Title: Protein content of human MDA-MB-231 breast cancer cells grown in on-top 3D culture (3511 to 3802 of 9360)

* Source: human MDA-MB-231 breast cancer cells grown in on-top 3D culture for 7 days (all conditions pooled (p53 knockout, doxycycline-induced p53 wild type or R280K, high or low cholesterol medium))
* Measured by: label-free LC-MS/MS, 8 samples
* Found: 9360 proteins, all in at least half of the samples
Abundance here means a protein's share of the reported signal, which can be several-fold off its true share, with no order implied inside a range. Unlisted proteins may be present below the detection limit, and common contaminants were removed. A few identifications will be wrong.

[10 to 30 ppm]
* AAK1
* AARSD1
* ABCD1
* ACAP2
* ACSS3
* ADAM8
* AFF4
* AFG1L
* AGAP3
* AGFG2
* AGPAT2
* AKT1
* ALDH3B1
* ANKFY1
* ANKHD1
* ARHGAP29
* ARHGEF10
* ARHGEF18
* ARHGEF40
* ATG7
* ATL1
* ATP13A2
* ATP2B2
* ATPAF2
* BCL2L13
* BICD2
* C11orf54
* CASP7
* CAV2
* CBR4
* CCDC88A
* CD320
* CDC123
* CENPB
* CERT1
* CHCHD6
* CHD1L
* CHLSN
* CHMP7
* CIP2A
* COG7
* COG8
* COL6A2
* COPS7B
* COQ5
* CPSF4
* CREB1
* CSNK1D
* CST7
* CTTNBP2NL
* CUL7
* CWF19L1
* DCTPP1
* DDX49
* DEF6
* DHFR
* DHX33
* DNAJC1
* DNAJC2
* DOHH
* DPY30
* DTX3L
* DYNLT1
* EARS2
* EDC3
* EDEM3
* EGLN1
* EHBP1
* EHMT2
* EIPR1
* ELP2
* ENSA
* EPG5
* EPHB2
* ERC1
* EXOC6
* EXOC6B
* FAHD2A
* FAM162A
* FAM20B
* FBXL6
* FLAD1
* FNBP1
* FNBP1L
* FNBP4
* FRMD8
* FXR2
* GAS6
* GCAT
* GET4
* GGA1
* GID8
* GM2A
* GMPR
* GNB4
* GOSR1
* GPATCH8
* GSTM2
* GTF2H1
* GTF2H4
* GTF3C4
* GUF1
* GULP1
* HDHD3
* HEATR3
* HECTD4
* HMGCL
* IMP4
* IMPA2
* INCENP
* INTS14
* IRS1
* IRS2
* ISOC2
* ITPR2
* ITSN1
* KIF13A
* KIF1B
* KIF20A
* KIF3A
* KIN
* KPNA4
* LAGE3
* LAMC2
* LIMK1
* LPCAT2
* LRCH4
* LRRC41
* LRRC57
* LRWD1
* LSM7
* LTBP1
* MAP7
* MARCKSL1
* MAX
* MEAF6
* MED15
* MED16
* MED4
* MEN1
* MGA
* MMAA
* MNAT1
* MORC2
* MPP1
* MRPL57
* MT-CO1
* MTMR1
* MTO1
* MTX3
* NAA16
* NAA35
* NCDN
* NCKIPSD
* NCOA7
* NCOR2
* NDUFAF1
* NEDD4
* NEK9
* NELFA
* NHSL3
* NISCH
* NIT1
* NLRX1
* NME3
* NOL3
* NOTCH3
* NR3C1
* NSUN4
* NUDCD2
* NUMBL
* NVL
* OPLAH
* ORC5
* OSBPL11
* OSBPL1A
* PARS2
* PDPK1
* PEX3
* PHF14
* PHF5A
* PIK3R4
* PITPNA
* PLA2G15
* PLEKHF2
* POLE
* POLR1F
* POLR2L
* PPM1B
* PPP2R5C
* PPP3CA
* PPP3R1
* PPP4R2
* PPP6R1
* PPT1
* PPT2
* PSMD10
* PTCD1
* PTPMT1
* PTTG1IP
* RAB27B
* RAB3D
* RABIF
* RACGAP1
* RALGAPB
* RBMX2
* REXO4
* RIPOR1
* RNASET2
* RNF2
* RP2
* RPF1
* RPL37A
* RPRD1A
* RRM2
* RTN4IP1
* RWDD1
* SCARB1
* SCYL2
* SDR39U1
* SENP3
* SEPTIN8
* SERPINB8
* SETD2
* SETX
* SHROOM2
* SIL1
* SLC12A4
* SLC25A15
* SLC39A7
* SLC9A6
* SMARCAD1
* SMC5
* SMN1
* SMNDC1
* SMURF1
* SNX12
* SORD
* SPG21
* SPPL2A
* SRFBP1
* SRPK2
* SRXN1
* SSU72
* STAM2
* STAMBP
* STAT6
* STX6
* SURF6
* TATDN1
* TAX1BP1
* TBCC
* TBL1XR1
* TCEAL4
* TGFB1I1
* TGFB2
* THADA
* TIMM21
* TIMM23
* TMEM120A
* TMEM192
* TNRC6B
* TOM1
* TOR1B
* TPRKB
* TRAM2
* TRAPPC9
* TRIM24
* TRIM27
* TSC2
* TSC22D4
* TSFM
* TUBB1
* TUT4
* TXNL4A
* UBA7
* UBE2G2
* UBL5
* URI1
* UXS1
* VANGL1
* VPS16
* VPS36
* VTI1B
* WAC
* WDR13
* WDR62
* XXYLT1
* YKT6
* ZC3H13
* ZFP91
* ZMYM3